# Euchromatic histone lysine methyltransferase 2 (Ehmt2) in Rattus norvegicus

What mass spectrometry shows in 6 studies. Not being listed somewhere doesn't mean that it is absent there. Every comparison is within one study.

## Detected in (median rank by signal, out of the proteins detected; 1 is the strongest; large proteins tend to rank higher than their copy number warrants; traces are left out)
heart primordium | rank 1700 of 7200 (1 study)
primitive heart tube | rank 2200 of 7100 (1 study)
R28 cells | rank 1900 of 4200 (1 study)
bone marrow mesenchymal stromal cells | rank 2700 of 7300 (1 study)
INS-1E cells | rank 4200 of 10000 (1 study)
spermatids | rank 2900 of 4200 (1 study)
spermatocytes | rank 3000 of 4300 (1 study)

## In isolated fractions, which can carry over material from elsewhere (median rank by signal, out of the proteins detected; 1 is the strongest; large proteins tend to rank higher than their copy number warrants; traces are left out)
INS-1E cells, nucleus | rank 1900 of 9300 (1 study)

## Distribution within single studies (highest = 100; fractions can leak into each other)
fractions of INS-1E cells: nucleus 100, membranes 31, whole 24, cytoplasm 7

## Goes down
membrane-enriched fraction of rat L6 myoblast cell line differentiated into myotubes; 3 days of differentiation vs undifferentiated myoblasts: 1.4-fold (n=3)
membrane-enriched fraction of rat L6 myoblast cell line differentiated into myotubes; 7-day myotubes vs undifferentiated myoblasts: 1.8-fold (n=3)

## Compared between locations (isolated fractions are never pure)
Rattus norvegicus INS-1E cells; cytoplasm vs total lysate: 4.5-fold lower (n=3)
Rattus norvegicus INS-1E cells; nucleus vs total lysate: 3.9-fold higher (n=3)